**1,5-Anhydroglucitol**

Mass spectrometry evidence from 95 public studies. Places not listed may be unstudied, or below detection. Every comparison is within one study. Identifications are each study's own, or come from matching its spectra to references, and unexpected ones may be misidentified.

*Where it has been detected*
• blood plasma (Homo sapiens)  18 studies
• blood serum (Mus musculus)  11 studies
• liver (Mus musculus)  9 studies
• blood serum (Homo sapiens)  6 studies
• blood plasma (Mus musculus)  5 studies
• heart (Mus musculus)  5 studies
• urine (Homo sapiens)  3 studies
• lung (Mus musculus)  3 studies
• skeletal muscle (Mus musculus)  3 studies
• cecal contents (Mus musculus)  3 studies
• cerebrospinal fluid (Homo sapiens)  2 studies
• saliva (Homo sapiens)  2 studies
• brain (Mus musculus)  2 studies
• kidney (Mus musculus)  2 studies
• colon contents (Mus musculus)  2 studies
• blood plasma (Rattus norvegicus)  2 studies
• right ventricle (Rattus norvegicus)  2 studies
• cultured cells (Auxenochlorella protothecoides)  1 study
• cultured cells (Beauveria bassiana)  1 study
• blood serum (Bos indicus)  1 study
• blood plasma (Bos taurus)  1 study
• uterine fluid (Bos taurus)  1 study
• skeletal muscle (Bos taurus)  1 study
• duodenum (Canis lupus familiaris)  1 study
• ileum (Canis lupus familiaris)  1 study
• colon (Canis lupus familiaris)  1 study
• rectum (Canis lupus familiaris)  1 study
• biceps femoris muscle (Canis lupus familiaris)  1 study
• long digital extensor muscle (Canis lupus familiaris)  1 study
• cultured cells (Escherichia coli)  1 study
• feces (Felis catus)  1 study
• scalp (Homo sapiens)  1 study
• armpit skin surface (Homo sapiens)  1 study
• PC-3 cells (Homo sapiens)  1 study
• K562 cells (Homo sapiens)  1 study
• breast milk (Homo sapiens)  1 study
• blood serum (Homo sapiens with Plasmodium falciparum)  1 study
• liver (Homo sapiens)  1 study
• cerebellum (Homo sapiens)  1 study
• inferior temporal gyrus (Homo sapiens)  1 study
• red blood cells (Homo sapiens)  1 study
• clear cell renal cell carcinoma (Homo sapiens)  1 study
• kidney (Homo sapiens)  1 study
• pupa (Megachile rotundata)  1 study
• blood plasma (Mirounga angustirostris)  1 study
• hindbrain (Mus musculus)  1 study
• heart left ventricle (Mus musculus)  1 study
• cecal contents (Mus musculus with Clostridioides difficile)  1 study
• blood (Mus musculus)  1 study
• cecal contents (Mus musculus with Bacteroides thetaiotaomicron with Clostridium sporogenes with Escherichia coli)  1 study
• cecal contents (Mus musculus with Bacteroides thetaiotaomicron with Clostridium sporogenes with Escherichia coli with Clostridioides difficile)  1 study
• urine (Mus musculus with Anaerostipes sp.)  1 study
• urine (Mus musculus with Citrobacter portucalensis)  1 study
• blood serum (Mus musculus with Citrobacter portucalensis)  1 study
• urine (Mus musculus with Bacteroides thetaiotaomicron)  1 study
• blood plasma (Mus musculus with Plasmodium chabaudi)  1 study
• cecum (Mus musculus)  1 study
• colon mucosa (Mus musculus)  1 study
• stomach contents (Mus musculus)  1 study
• proximal small intestine contents (Mus musculus)  1 study
• mid small intestine contents (Mus musculus)  1 study
• distal small intestine contents (Mus musculus)  1 study
• bronchoalveolar lavage fluid (Mus musculus)  1 study
• gastrocnemius muscle (Mus musculus)  1 study
• duodenum (Rattus norvegicus)  1 study
• ileum (Rattus norvegicus)  1 study
• placenta (Rattus norvegicus)  1 study
• heart (Rattus norvegicus)  1 study
• liver (Rattus norvegicus)  1 study
• blood serum (Rattus norvegicus)  1 study
• hippocampus (Rattus norvegicus)  1 study
• cultured cells (Salmonella enterica)  1 study
• feces (Sus scrofa with Escherichia coli)  1 study
• feces (microbial community with Homo sapiens)  1 study

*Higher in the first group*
• human amylin transgenic (HIP) vs wild type — plasma of 1-year-old rats — 2.2-fold (n=10)
• DJ-1 knockout vs wild type — cerebral hemispheres of 4-month-old C57BL/6 mice — 1.7-fold (n=12)
• bleomycin (1 week) vs saline — bronchoalveolar lavage fluid of adult male C57BL/6 mice — 3.1-fold (n=6)
• bleomycin (2 weeks) vs saline — bronchoalveolar lavage fluid of adult male C57BL/6 mice — 3.1-fold (n=6)
• 24 h after C. difficile challenge vs before challenge — cecal content of cefoperazone-treated adult C57BL/6 mice — 1.8-fold (n=7)
• 30 h after C. difficile challenge vs before challenge — cecal content of cefoperazone-treated adult C57BL/6 mice — 4.3-fold (n=7)
• amoxicillin vs vehicle — luminal contents of the cecum of C57BL/6 mice — 3.6-fold (n=6)
• clindamycin with placebo (days 26-28) vs baseline — feces of healthy adult domestic shorthair cats — 3.1-fold (n=8)
• clindamycin with synbiotic (end of 21-day treatment) vs baseline — feces of healthy adult domestic shorthair research cats — 11-fold (n=7)
• day 6 vs day -1 in sham-dosed controls — feces of weaned piglets — 8.7-fold (n=4)

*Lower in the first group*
• type 1 diabetes (hyperglycemic) vs non-diabetic — blood plasma of non-obese diabetic (NOD) mice — 14-fold (n=30)
• db/db diabetic vs db/m control, both at daytime (ZT5) — EDTA blood plasma of 10-month-old male db/db mice vs EDTA blood plasma of 10-month-old male db/m mice — 31-fold (n=4)
• db/db diabetic vs db/m control, both at night (ZT17) — EDTA blood plasma of 10-month-old male db/db mice vs EDTA blood plasma of 10-month-old male db/m mice — 70-fold (n=3)
• necrotizing soft-tissue infection vs non-infected controls — human EDTA blood plasma — 1.5-fold (n=24)
• type 2 diabetes vs healthy control — fasting blood plasma of adult humans — 7.2-fold (n=30)
• melioidosis vs culture-negative suspected infection — blood plasma of adult patients hospitalized with suspected infection and control participants — 3.8-fold (n=22)
• immediately after sprint-interval exercise vs before exercise — blood plasma of untrained adult men in the sprint-interval exercise arm — 1.6-fold (n=10)
• STZ plus high-fat diet (STAM) vs control at 4 weeks of age — serum of male C57BL/6 STAM-model mice at 4 weeks of age — 18-fold (n=5)
• STZ plus high-fat diet (STAM) vs control at 7 weeks of age — serum of male C57BL/6 STAM-model mice at 7 weeks of age — 71-fold (n=5)
• STZ plus high-fat diet (STAM) vs control at 10 weeks of age — serum of male C57BL/6 STAM-model mice at 10 weeks of age — 14-fold (n=5)
• 1000 nM methotrexate (24 h) vs vehicle — human K562 cells — 1.7-fold (n=10)
• high-fat chow vs control chow — kidney of adult male C57BL/6N mice — 2.7-fold (n=7)
• very high-fat chow vs control chow — kidney of adult male C57BL/6N mice — 2.3-fold (n=9)
• severe hyperglycemia (streptozotocin diabetes, standard insulin) vs non-diabetic control — kidney cortex of male Sprague Dawley rats — 36-fold (n=12)
• moderate hyperglycemia (streptozotocin diabetes, intensive insulin) vs non-diabetic control — kidney cortex of male Sprague Dawley rats — 8.3-fold (n=12)
• high-fat chow vs control chow — liver of adult male C57BL/6N mice — 2-fold (n=7)
• very high-fat chow vs control chow — liver of adult male C57BL/6N mice — 2.2-fold (n=8)
• high-fat chow vs control chow — lung of adult male C57BL/6N mice — 2.2-fold (n=8)
• very high-fat chow vs control chow — lung of adult male C57BL/6N mice — 2.1-fold (n=8)
• db/db vs WT, both exposed to room air — lungs of 10-week-old female db/db mice vs lungs of 10-week-old female WT C57BL/6J mice — 4.9-fold (n=8)
• type 2 diabetes vs healthy controls — unstimulated whole saliva of adult humans — 6.3-fold (n=30)
• pasture-finished vs grain-finished — cooked pectoralis profundus muscle of Black Angus cattle — 2.2-fold (n=18)